**Peptidyl-prolyl cis-trans isomerase B (Ppib), Mus musculus (entries 1 to 210 of 631)**

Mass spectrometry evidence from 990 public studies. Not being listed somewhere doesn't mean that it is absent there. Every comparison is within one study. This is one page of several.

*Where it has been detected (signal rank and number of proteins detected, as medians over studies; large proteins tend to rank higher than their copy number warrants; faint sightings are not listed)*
mini-oocytes [#23 of 6000 (1 study)]
peritoneal macrophages [#34 of 6800 (1 study)]
prostate [#36 of 3100 (2 studies, 23 to 48)]
pancreatic epithelial cells [#55 of 5400 (1 study)]
spinal cord stem cell cultures [#55 of 4900 (1 study)]
cultured microglia [#74 of 7000 (1 study)]
splenic red pulp macrophages [#72 of 6400 (1 study)]
lineage-negative bone marrow cells [#66 of 4000 (1 study)]
forebrain excitatory neurons [#73 of 4700 (1 study)]
sublingual gland [#67 of 3900 (1 study)]
tenocytes [#86 of 6200 (1 study)]
colon epithelial cells [#78 of 4700 (5 studies, 64 to 640)]
natural killer cells [#78 of 4600 (2 studies, 53 to 100)]
ovary [#96 of 6900 (2 studies, 88 to 100)]
pancreas [#52 of 1800 (6 studies, 20 to 310)]
stomach [#110 of 7700 (3 studies, 100 to 140)]
Paneth cells [#87 of 4600 (1 study)]
large intestine [#110 of 7300 (1 study)]
spinal cord macrophages [#120 of 8400 (1 study)]
submandibular gland [#89 of 3900 (1 study)]
Paneth cells (Mus musculus with Salmonella enterica) [#97 of 4600 (1 study)]
liver sinusoidal endothelial cells [#120 of 6500 (1 study)]
colon epithelium (Mus musculus with Citrobacter rodentium) [#120 of 6300 (1 study)]
lung fibroblasts [#120 of 7100 (1 study)]
peritoneal exudate cells [#100 of 4700 (1 study)]
calvarial osteoblasts [#110 of 4800 (1 study)]
alveolar macrophages [#100 of 4000 (1 study)]
small intestine epithelium [#110 of 4200 (2 studies, 74 to 140)]
peritoneal mast cells [#120 of 4700 (1 study)]
Neuro-2a cells [#120 of 5200 (4 studies, 62 to 170)]
intestinal epithelial cells [#150 of 7300 (1 study)]
hepatoma cells [#160 of 8600 (1 study)]
spinal cord neural stem cells [#130 of 5400 (1 study)]
small intestine [#120 of 5200 (3 studies, 75 to 270)]
blood basophils [#110 of 3700 (1 study)]
bone marrow-derived dendritic cells (Mus musculus with Murine coronavirus) [#90 of 2600 (1 study)]
cortical cultures (Mus musculus with Human alphaherpesvirus 1) [#120 of 4100 (1 study)]
seminal vesicle fluid [#43 of 530 (2 studies, 42 to 44)]
granulosa cells [#110 of 3200 (1 study)]
pericytes [#140 of 5000 (1 study)]
dorsal root ganglion macrophages [#83 of 1900 (1 study)]
cardiac outflow tract [#150 of 6200 (1 study)]
cortical thymic epithelial cells [#100 of 2900 (1 study)]
MIN6 cells [#150 of 5600 (2 studies, 93 to 200)]
forepaw [#120 of 3500 (1 study)]
pancreatic cancer organoids [#140 of 5100 (1 study)]
fetal liver HSPCs [#120 of 3800 (1 study)]
lymph node fibroblastic reticular cells [#100 of 2800 (1 study)]
pelvis [#160 of 6100 (1 study)]
forearm bone [#160 of 6400 (1 study)]
femur [#120 of 3700 (2 studies, 94 to 160)]
glomeruli [#200 of 9700 (1 study)]
periodontal ligament [#46 of 500 (1 study)]
calvaria [#140 of 4600 (1 study)]
GT1-7 cells [#130 of 3700 (1 study)]
Y1 cells [#120 of 3400 (1 study)]
E0771 cells [#160 of 6000 (1 study)]
back skin [#130 of 3600 (1 study)]
hematopoietic progenitor cells [#180 of 6600 (1 study)]
paw skin [#180 of 6900 (2 studies, 160 to 210)]
macrophages [#160 of 5500 (2 studies, 150 to 180)]
spermatogonia [#170 of 5900 (2 studies, 140 to 200)]
mast cells [#180 of 6600 (1 study)]
tear fluid [#82 of 1300 (2 studies, 46 to 120)]
C2C12 myotubes [#140 of 3700 (4 studies, 90 to 200)]
cultured hippocampal neurons [#150 of 4400 (1 study)]
bone marrow inflammatory monocytes [#190 of 6700 (1 study)]
fibroblasts [#180 of 6400 (2 studies, 100 to 270)]
colonic mucus [#91 of 1500 (1 study)]
head [#180 of 5800 (1 study)]
neocortex [#170 of 5100 (1 study)]
embryonic fibroblasts [#170 of 4800 (26 studies, middle half 120 to 330)]
IMG microglial cells [#210 of 7700 (2 studies, 200 to 220)]
pluripotent stem cells [#200 of 7000 (1 study)]
cytotoxic T cells [#200 of 6600 (5 studies, 160 to 240)]
blood myeloid cells [#190 of 6000 (1 study)]
pancreatic islets [#180 of 5500 (7 studies, 100 to 380)]
MutuDC cells [#200 of 6400 (1 study)]
trachea [#90 of 1300 (1 study)]
Hoxb8-derived macrophages [#180 of 5100 (2 studies, 130 to 230)]
J774A.1 cells [#200 of 5900 (1 study)]
γδT17 cells [#200 of 6100 (1 study)]
RAW264.7 cells (Mus musculus with Streptococcus suis) [#140 of 2800 (1 study)]
inhibitory forebrain neurons [#160 of 3800 (1 study)]
activated T cells [#120 of 2300 (1 study)]
spermatocytes [#220 of 7000 (1 study)]
C2C12 cells [#200 of 6100 (2 studies)]
KP-1 cells [#160 of 3600 (1 study)]
reprogrammed hepatocytes [#170 of 3800 (1 study)]
colon [#160 of 3300 (12 studies, middle half 120 to 170)]
ileum (Mus musculus with Schistosoma mansoni) [#89 of 1100 (1 study)]
lung adenocarcinoma cells [#200 of 5500 (1 study)]
liver-recruited macrophages [#190 of 4600 (1 study)]
spleen [#220 of 6100 (13 studies, middle half 190 to 260)]
neuroblastoma tumor [#260 of 8200 (2 studies, 240 to 280)]
cortical projection neurons [#110 of 1400 (1 study)]
MEF cells [#200 of 5100 (1 study)]
microglia [#220 of 5600 (10 studies, middle half 200 to 260)]
embryo [#210 of 5400 (2 studies, 200 to 230)]
nucleus pulposus [#190 of 4300 (1 study)]
Hoxb8-FL cells [#150 of 2600 (1 study)]
back skin dermis [#130 of 1900 (1 study)]
spleen B cells [#230 of 5900 (2 studies, 180 to 280)]
RAW264.7 cells [#180 of 3800 (6 studies, 12 to 260)]
CLU177 cells [#190 of 4100 (1 study)]
skin fibroblasts [#220 of 5400 (1 study)]
gonadal adipose tissue [#240 of 6400 (1 study)]
jejunum [#210 of 4500 (4 studies, 91 to 300)]
sperm [#200 of 4200 (3 studies, 97 to 260)]
muscle stem cells [#240 of 5900 (2 studies, 220 to 250)]
superior mesenteric artery [#150 of 2400 (1 study)]
leukemia stem cells [#250 of 6100 (2 studies, 150 to 340)]
bone marrow-derived dendritic cells [#170 of 2900 (2 studies, 92 to 250)]
subcutaneous white adipose tissue [#250 of 6100 (3 studies, 230 to 330)]
3T3-L1 adipocytes [#170 of 3000 (1 study)]
hippocampal neurons [#270 of 7300 (2 studies, 190 to 350)]
anterior presomitic mesoderm [#280 of 7500 (1 study)]
astrocytes [#270 of 6800 (2 studies, 190 to 360)]
KPK cells [#200 of 3700 (1 study)]
gastric epithelial cells [#220 of 4400 (1 study)]
humerus [#52 of 240 (1 study)]
somites [#290 of 7500 (1 study)]
Hoxb8 progenitor cells [#230 of 4800 (1 study)]
colon (Mus musculus with Citrobacter rodentium) [#230 of 4700 (1 study)]
cancer-associated fibroblasts [#250 of 5500 (1 study)]
cortical GFP-negative cells [#210 of 3900 (2 studies, 210 to 220)]
liver [#230 of 4400 (98 studies, middle half 170 to 370)]
germinal vesicle oocytes [#210 of 3800 (2 studies)]
gonadal white adipocytes [#300 of 7600 (1 study)]
colon secretory progenitor cells [#120 of 1100 (1 study)]
late 2-cell embryo [#250 of 5200 (2 studies, 210 to 290)]
skin [#180 of 2600 (4 studies, 110 to 420)]
marginal zone B cells [#250 of 4900 (1 study)]
splenic marginal zone B cells [#250 of 4900 (1 study)]
lymph node T cells [#300 of 7000 (1 study)]
primary myoblasts [#250 of 5000 (2 studies, 160 to 340)]
bone marrow-derived macrophages [#210 of 3600 (13 studies, middle half 150 to 340)]
hepatocellular carcinoma tumor [#120 of 1100 (1 study)]
late 1-cell embryo [#260 of 5200 (2 studies, 200 to 320)]
proximal colon [#280 of 5900 (1 study)]
seminal vesicle [#85 of 560 (1 study)]
pancreatic cancer cells [#300 of 7100 (1 study)]
TtT/GF cells [#160 of 2000 (1 study)]
T-cell blasts [#230 of 4100 (1 study)]
tail tendon [#180 of 2300 (1 study)]
MH22a cells [#290 of 6300 (1 study)]
epididymal white adipose tissue [#250 of 4800 (5 studies, 190 to 320)]
intestinal organoids [#250 of 4600 (3 studies, 220 to 430)]
small cell lung cancer cells [#280 of 5700 (1 study)]
mixed forebrain culture [#210 of 3300 (1 study)]
lacrimal gland [#140 of 1500 (1 study)]
lung [#260 of 5000 (22 studies, middle half 200 to 450)]
CD4+ T cells [#290 of 6100 (9 studies, middle half 180 to 340)]
glomerulus [#240 of 4200 (5 studies, 190 to 660)]
B cells [#290 of 6000 (3 studies, 120 to 640)]
kidney glomerulus [#350 of 8800 (1 study)]
B16-F10 cells [#320 of 7400 (1 study)]
brain endothelial cells [#210 of 3100 (7 studies, 100 to 450)]
intestine [#300 of 6000 (4 studies, 190 to 420)]
AML12 cells [#240 of 4100 (3 studies, 240 to 310)]
BV-2 cells [#300 of 6000 (5 studies, 240 to 890)]
activated splenocytes [#280 of 5000 (1 study)]
cortical astrocytes [#240 of 3900 (2 studies, 220 to 270)]
T cells [#280 of 5100 (4 studies, 150 to 590)]
activated B cells [#340 of 7800 (2 studies, 270 to 420)]
Hepa 1-6 cells [#310 of 6100 (2 studies, 260 to 360)]
CD8+ T cells [#320 of 6500 (15 studies, middle half 200 to 410)]
dorsal root ganglion [#360 of 7900 (3 studies, 210 to 460)]
pulmonary artery smooth muscle cells [#190 of 2200 (1 study)]
Th2 cells [#340 of 7200 (2 studies, 37 to 650)]
alveolar type 2 cells [#250 of 3700 (1 study)]
Th17 cells [#270 of 4600 (2 studies, 250 to 300)]
Pfa1 cells [#260 of 4100 (1 study)]
B16 cells [#310 of 5600 (1 study)]
bone marrow neutrophils [#250 of 3700 (4 studies, 140 to 290)]
colon absorptive progenitor cells [#170 of 1600 (1 study)]
cortical cultures [#210 of 2700 (2 studies, 140 to 280)]
tendon [#200 of 2300 (3 studies, 100 to 260)]
posterior presomitic mesoderm [#360 of 7400 (1 study)]
primary hepatocytes [#290 of 4900 (2 studies, 250 to 330)]
lung tumor [#300 of 5000 (2 studies, 180 to 420)]
ear dermis [#190 of 2000 (1 study)]
bone marrow [#220 of 2600 (5 studies, 150 to 450)]
colon enterocytes [#160 of 1500 (1 study)]
NCU10K cells [#260 of 3600 (1 study)]
distal colon [#330 of 6000 (1 study)]
hepatocytes [#270 of 3900 (5 studies, 150 to 550)]
bone marrow monocytes [#280 of 4100 (1 study)]
preosteoclasts [#320 of 5600 (1 study)]
bone marrow-derived macrophages (Mus musculus with Mycobacterium avium) [#200 of 2100 (1 study)]
N9 microglia [#350 of 6300 (1 study)]
thoracic aorta [#290 of 4400 (2 studies, 190 to 400)]
circle of Willis [#280 of 4000 (1 study)]
lung neutrophils [#280 of 4000 (2 studies, 150 to 410)]
BMA3.1A7 cells [#330 of 5500 (1 study)]
round spermatids [#360 of 6100 (2 studies, 230 to 480)]
thymus [#400 of 7800 (3 studies, 240 to 880)]
aortic root [#230 of 2400 (1 study)]
intestinal dendritic cells [#110 of 580 (1 study)]
lung endothelial cells [#140 of 900 (1 study)]
kidney (Mus musculus with Mouse kidney parvovirus) [#210 of 2100 (1 study)]
EpH4 cells [#200 of 1800 (1 study)]
aorta [#250 of 2800 (6 studies, 200 to 450)]
midbrain [#340 of 5100 (1 study)]
metaphase II oocytes [#190 of 1600 (1 study)]
embryonic cerebral cortex [#370 of 6200 (2 studies, 180 to 570)]
immortalized bone marrow-derived macrophages [#320 of 4400 (5 studies, 270 to 840)]
hippocampal slice culture [#200 of 1800 (1 study)]
LM3 cells [#370 of 5800 (1 study)]
monocytic MDSCs [#210 of 1900 (1 study)]